## H06I04.3a, Putative rRNA methyltransferase in Caenorhabditis elegans

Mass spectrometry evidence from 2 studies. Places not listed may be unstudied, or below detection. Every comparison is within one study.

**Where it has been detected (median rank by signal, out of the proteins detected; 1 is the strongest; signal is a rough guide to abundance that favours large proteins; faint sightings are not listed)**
• L4 larva — rank 2000 of 6000 (1 study)
• whole body — rank 2000 of 5800 (2 studies, 1400 to 2500)

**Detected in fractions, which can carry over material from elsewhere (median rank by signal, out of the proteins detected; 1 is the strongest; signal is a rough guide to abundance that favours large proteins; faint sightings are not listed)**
• L4 larva, mitochondria — rank 1600 of 5900 (1 study)